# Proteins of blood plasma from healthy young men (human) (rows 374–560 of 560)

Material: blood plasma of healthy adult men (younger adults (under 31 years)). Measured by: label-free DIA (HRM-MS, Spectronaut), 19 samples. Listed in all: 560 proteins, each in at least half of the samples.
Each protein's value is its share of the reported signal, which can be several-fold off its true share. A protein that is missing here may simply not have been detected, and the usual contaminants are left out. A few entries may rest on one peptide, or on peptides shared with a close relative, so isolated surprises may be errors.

374. ACTR3, Actin-related protein 3	15 ppm
375. TGFB1, Transforming growth factor beta-1 proprotein	15 ppm
376. THBS4, Thrombospondin-4	15 ppm
377. PLXDC2, Plexin domain-containing protein 2	15 ppm
378. IGFBP2, Insulin-like growth factor-binding protein 2	14 ppm
379. IGHV2-70, Immunoglobulin heavy variable 2-70	14 ppm
380. SLC2A3/SLC2A14, Solute carrier family 2, facilitated glucose transporter member 3	14 ppm
381. TPI1, Triosephosphate isomerase	14 ppm
382. VASN, Vasorin	14 ppm
383. ALDOB, Fructose-bisphosphate aldolase B	14 ppm
384. PCYOX1, Prenylcysteine oxidase 1	14 ppm
385. PEPD, Xaa-Pro dipeptidase	14 ppm
386. PDIA3, Protein disulfide-isomerase A3	14 ppm
387. H3-3A, Histone H3.3	14 ppm
388. ENO1, Alpha-enolase	14 ppm
389. CAT, Catalase	13 ppm
390. LAMP2, Lysosome-associated membrane glycoprotein 2	13 ppm
391. NRAP, Nebulin-related-anchoring protein	13 ppm
392. CARD11, Caspase recruitment domain-containing protein 11	13 ppm
393. STOM, Stomatin	13 ppm
394. DPP4, Dipeptidyl peptidase 4	13 ppm
395. CAVIN2, Caveolae-associated protein 2	13 ppm
396. CA2, Carbonic anhydrase 2	13 ppm
397. MMRN1, Multimerin-1	13 ppm
398. LIMS1, LIM and senescent cell antigen-like-containing domain protein 1	13 ppm
399. LTBP1, Latent-transforming growth factor beta-binding protein 1	12 ppm
400. CNTLN, Centlein	12 ppm
401. FBN1, Fibrillin-1	12 ppm
402. PKM, Pyruvate kinase PKM	12 ppm
403. PCSK9, Proprotein convertase subtilisin/kexin type 9	12 ppm
404. ALDOC, Fructose-bisphosphate aldolase C	12 ppm
405. ICAM1, Intercellular adhesion molecule 1	12 ppm
406. HSP90AA1, Heat shock protein HSP 90-alpha	11 ppm
407. LAMA3, Laminin subunit alpha-3	11 ppm
408. RMND1, Required for meiotic nuclear division protein 1 homolog	11 ppm
409. CSRP1, Cysteine and glycine-rich protein 1	11 ppm
410. TRIO, Triple functional domain protein	11 ppm
411. YWHAG, 14-3-3 protein gamma	11 ppm
412. PDLIM1, PDZ and LIM domain protein 1	11 ppm
413. PLA2G7, Platelet-activating factor acetylhydrolase	11 ppm
414. FCGBP, IgGFc-binding protein	11 ppm
415. FNIP2, Folliculin-interacting protein 2	11 ppm
416. HSPG2, Basement membrane-specific heparan sulfate proteoglycan core protein	11 ppm
417. ILK, Scaffold protein ILK	10 ppm
418. BRAP, BRCA1-associated protein	10 ppm
419. PI16, Peptidase inhibitor 16	10 ppm
420. PKD1L1, Polycystin-1-like protein 1	10 ppm
421. ACTR2, Actin-related protein 2	10 ppm
422. P4HB, Protein disulfide-isomerase	10 ppm
423. APMAP, Adipocyte plasma membrane-associated protein	10 ppm
424. HLA-A, HLA class I histocompatibility antigen, A alpha chain	10 ppm
425. PROCR, Endothelial protein C receptor	10 ppm
426. TWF2, Twinfilin-2	10 ppm
427. TUBB4B, Tubulin beta-4B chain	10 ppm
428. LAMP1, Lysosome-associated membrane glycoprotein 1	10 ppm
429. KHNYN, Protein KHNYN	9.9 ppm
430. MAN1A1, Mannosyl-oligosaccharide 1,2-alpha-mannosidase IA	9.9 ppm
431. STX2, Syntaxin-2	9.8 ppm
432. TPTE2, Phosphatidylinositol 3,4,5-trisphosphate 3-phosphatase TPTE2	9.8 ppm
433. WSCD1, Sialate:O-sulfotransferase 1	9.7 ppm
434. ASXL3, Putative Polycomb group protein ASXL3	9.6 ppm
435. SHANK3, SH3 and multiple ankyrin repeat domains protein 3	9.6 ppm
436. MYL9, Myosin regulatory light polypeptide 9	9.5 ppm
437. HSPA8, Heat shock cognate 71 kDa protein	9.4 ppm
438. SH3BGRL3, SH3 domain-binding glutamic acid-rich-like protein 3	9.3 ppm
439. BLVRB, Flavin reductase (NADPH)	9.2 ppm
440. MPIG6B, Megakaryocyte and platelet inhibitory receptor G6b	9.2 ppm
441. USF3, Basic helix-loop-helix domain-containing protein USF3	9.1 ppm
442. RAB6A/RAB39A/RAB6B, Ras-related protein Rab-6A	9 ppm
443. PPIA, Peptidyl-prolyl cis-trans isomerase A	8.8 ppm
444. TNXB, Tenascin-X	8.6 ppm
445. MINPP1, Multiple inositol polyphosphate phosphatase 1	8.3 ppm
446. CAPZB, F-actin-capping protein subunit beta	8.2 ppm
447. ARF3/ARF1, ADP-ribosylation factor 3	8.2 ppm
448. ACTN4, Alpha-actinin-4	8.2 ppm
449. ANKRD34C, Ankyrin repeat domain-containing protein 34C	8.1 ppm
450. TFRC, Transferrin receptor protein 1	8.1 ppm
451. CTTN, Src substrate cortactin	8 ppm
452. LILRA1/LILRA3/LILRB1, Leukocyte immunoglobulin-like receptor subfamily A member 1	8 ppm
453. DMC1, Meiotic recombination protein DMC1/LIM15 homolog	7.9 ppm
454. SPARC, SPARC	7.9 ppm
455. CRP, C-reactive protein	7.9 ppm
456. LYVE1, Lymphatic vessel endothelial hyaluronic acid receptor 1	7.6 ppm
457. CHGA, Chromogranin-A	7.6 ppm
458. SRC, Proto-oncogene tyrosine-protein kinase Src	7.5 ppm
459. OGN, Mimecan	7.5 ppm
460. IGLV2-8, Immunoglobulin lambda variable 2-8	7.5 ppm
461. ROCK1, Rho-associated protein kinase 1	7.3 ppm
462. F7, Coagulation factor VII	7.3 ppm
463. H4C1, Histone H4	7.3 ppm
464. GP9, Platelet glycoprotein IX	7.2 ppm
465. FCGR3A, Low affinity immunoglobulin gamma Fc region receptor III-A	7.1 ppm
466. SNCA, Alpha-synuclein	6.7 ppm
467. IL1RAP, Interleukin-1 receptor accessory protein	6.6 ppm
468. CLTC, Clathrin heavy chain 1	6.6 ppm
469. HSPA5, Endoplasmic reticulum chaperone BiP	6.5 ppm
470. TPM3, Tropomyosin alpha-3 chain	6.4 ppm
471. COPS2, COP9 signalosome complex subunit 2	6.3 ppm
472. PRDX6, Peroxiredoxin-6	6.2 ppm
473. PCOLCE, Procollagen C-endopeptidase enhancer 1	6.1 ppm
474. ANPEP, Aminopeptidase N	6.1 ppm
475. IFNA6, Interferon alpha-6	6.1 ppm
476. GP5, Platelet glycoprotein V	6.1 ppm
477. RAB27B, Ras-related protein Rab-27B	6.1 ppm
478. CTBS, Di-N-acetylchitobiase	6 ppm
479. RARRES2, Retinoic acid receptor responder protein 2	5.9 ppm
480. HSP90B1, Endoplasmin	5.9 ppm
481. ARPC1B, Actin-related protein 2/3 complex subunit 1B	5.8 ppm
482. TRMT1L, tRNA (guanine(27)-N(2))-dimethyltransferase	5.7 ppm
483. SFTA3, Surfactant-associated protein 3	5.7 ppm
484. MTPN, Myotrophin	5.7 ppm
485. GSTO1, Glutathione S-transferase omega-1	5.6 ppm
486. SOD3, Extracellular superoxide dismutase [Cu-Zn]	5.5 ppm
487. RAB10, Ras-related protein Rab-10	5.5 ppm
488. VCAM1, Vascular cell adhesion protein 1	5.4 ppm
489. HSPB1, Heat shock protein beta-1	5.4 ppm
490. IGFBP6, Insulin-like growth factor-binding protein 6	5.3 ppm
491. TIMP1, Metalloproteinase inhibitor 1	5.3 ppm
492. KIF27, Kinesin-like protein KIF27	5 ppm
493. TUBA1C, Tubulin alpha-1C chain	5 ppm
494. YWHAH, 14-3-3 protein eta	4.9 ppm
495. GNB1/GNB2/GNB4, Guanine nucleotide-binding protein G(I)/G(S)/G(T) subunit beta-1	4.9 ppm
496. CYB5R3, NADH-cytochrome b5 reductase 3	4.9 ppm
497. PPIB, Peptidyl-prolyl cis-trans isomerase B	4.8 ppm
498. SCGB3A1, Secretoglobin family 3A member 1	4.7 ppm
499. IGHV1OR21-1, Putative V-set and immunoglobulin domain-containing-like protein IGHV1OR21-1	4.7 ppm
500. ITPA, Inosine triphosphate pyrophosphatase	4.7 ppm
501. WDR33, pre-mRNA 3' end processing protein WDR33	4.6 ppm
502. PVR, Poliovirus receptor	4.5 ppm
503. CAPN1, Calpain-1 catalytic subunit	4.5 ppm
504. THOP1, Thimet oligopeptidase	4.4 ppm
505. CAPZA2/CAPZA1, F-actin-capping protein subunit alpha-2	4.4 ppm
506. CYCS, Cytochrome c	4.3 ppm
507. BUB3, Mitotic checkpoint protein BUB3	4.2 ppm
508. ACTN2, Alpha-actinin-2	4.2 ppm
509. CD109, CD109 antigen	4.1 ppm
510. H1-4/H1-3/H1-2/…, Histone H1.4	4.1 ppm
511. NLRP8, NACHT, LRR and PYD domains-containing protein 8	4.1 ppm
512. HYOU1, Hypoxia up-regulated protein 1	4.1 ppm
513. EHD1/EHD3, EH domain-containing protein 1	3.9 ppm
514. XRN1, 5'-3' exoribonuclease 1	3.9 ppm
515. UBB/UBC/RPS27A/…, Polyubiquitin-B	3.8 ppm
516. LGALSL, Galectin-related protein	3.8 ppm
517. ERP44, Endoplasmic reticulum resident protein 44	3.8 ppm
518. LAMA5, Laminin subunit alpha-5	3.6 ppm
519. MAPRE2, Microtubule-associated protein RP/EB family member 2	3.5 ppm
520. COTL1, Coactosin-like protein	3.5 ppm
521. EIF4G1, Eukaryotic translation initiation factor 4 gamma 1	3.4 ppm
522. SDCCAG8, Serologically defined colon cancer antigen 8	3.3 ppm
523. GANAB, Neutral alpha-glucosidase AB	3.1 ppm
524. ATP2A3, Sarcoplasmic/endoplasmic reticulum calcium ATPase 3	3 ppm
525. ARPC2, Actin-related protein 2/3 complex subunit 2	2.9 ppm
526. NRP1, Neuropilin-1	2.8 ppm
527. ENTR1, Endosome-associated-trafficking regulator 1	2.8 ppm
528. TXN, Thioredoxin	2.8 ppm
529. IGFBP5, Insulin-like growth factor-binding protein 5	2.7 ppm
530. CALD1, Caldesmon	2.5 ppm
531. ATP5F1B, ATP synthase F(1) complex subunit beta, mitochondrial	2.5 ppm
532. DALRD3, DALR anticodon-binding domain-containing protein 3	2.4 ppm
533. MYO1C, Unconventional myosin-Ic	2.3 ppm
534. TUBA1A, Tubulin alpha-1A chain	2.1 ppm
535. ANXA5, Annexin A5	2.1 ppm
536. SIPA1L3, Signal-induced proliferation-associated 1-like protein 3	1.9 ppm
537. NCAM1, Neural cell adhesion molecule 1	1.9 ppm
538. MCAM, Cell surface glycoprotein MUC18	1.8 ppm
539. EEF1A1/EEF1A2/EEF1A1P5, Elongation factor 1-alpha 1	1.7 ppm
540. CTSD, Cathepsin D	1.6 ppm
541. CDC14C, Dual specificity protein phosphatase CDC14C	1.5 ppm
542. TFPI, Tissue factor pathway inhibitor	1.5 ppm
543. RPL7A, Large ribosomal subunit protein eL8	1.5 ppm
544. MDH2, Malate dehydrogenase, mitochondrial	1.5 ppm
545. BPTF, Nucleosome-remodeling factor subunit BPTF	1.4 ppm
546. KIT, Mast/stem cell growth factor receptor Kit	1.4 ppm
547. FHL1, Four and a half LIM domains protein 1	1.3 ppm
548. ICOSLG, ICOS ligand	1.3 ppm
549. GLIPR2, Golgi-associated plant pathogenesis-related protein 1	1.2 ppm
550. RAB1A/RAB1C/RAB1B, Ras-related protein Rab-1A	1.2 ppm
551. SAA2, Serum amyloid A-2 protein	1.1 ppm
552. ISLR, Immunoglobulin superfamily containing leucine-rich repeat protein	1.1 ppm
553. ABRACL, Costars family protein ABRACL	1.1 ppm
554. CDH13, Cadherin-13	0.95 ppm
555. CCT7, T-complex protein 1 subunit eta	0.81 ppm
556. TPM1, Tropomyosin alpha-1 chain	0.72 ppm
557. CDC42, Cell division control protein 42 homolog	0.53 ppm
558. RNASE4, Ribonuclease 4	0.47 ppm
559. BIN2, Bridging integrator 2	0.46 ppm
560. HSPD1, 60 kDa heat shock protein, mitochondrial	0.44 ppm